PG 18:1_20:3

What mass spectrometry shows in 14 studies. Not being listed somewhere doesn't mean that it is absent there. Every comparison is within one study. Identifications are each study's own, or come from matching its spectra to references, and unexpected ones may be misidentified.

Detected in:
liver (Mus musculus); 2 studies
skeletal muscle (Danio rerio); 1 study
HEK293 cells (Homo sapiens); 1 study
K562 cells (Homo sapiens); 1 study
blood plasma (Homo sapiens); 1 study
A549 cells (Homo sapiens); 1 study
A549 cells (Homo sapiens with Rickettsia parkeri); 1 study
HCT116 spheroids (Homo sapiens); 1 study
HT-29 spheroids (Homo sapiens); 1 study
PANC-1 cells (Homo sapiens); 1 study
RCC4 cells (Homo sapiens); 1 study
testis (Mus musculus); 1 study
liver tumor (Mus musculus); 1 study
bone marrow-derived macrophages (Mus musculus); 1 study
cultured cells (Mycoplasma mycoides); 1 study

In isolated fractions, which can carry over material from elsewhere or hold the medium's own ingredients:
heart, mitochondria (Mus musculus); 1 study

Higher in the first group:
LPS plus IFNγ vs untreated [bone marrow-derived macrophages from mice]: 4.8-fold (n=4)
chronic 10% CCl4 vs olive oil control [liver of adult male mice]: 5.2-fold (n=6)
gemcitabine-resistant vs control [human Panc1 pancreatic ductal adenocarcinoma cells]: 6.5-fold (n=3)
3 days after induction of differentiation vs preadipocytes [primary human subcutaneous white preadipocytes expanded in culture and differentiated into adipocytes]: 4-fold (n=3)
Fads2 knockout vs wild type [testis of 8-10 week old male C57BL/6J mice]: 3.7-fold (n=3)

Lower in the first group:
cerulenin (IC50, 48 h) vs control [human HCT 116 colorectal cancer spheroids]: 2.2-fold (n=5)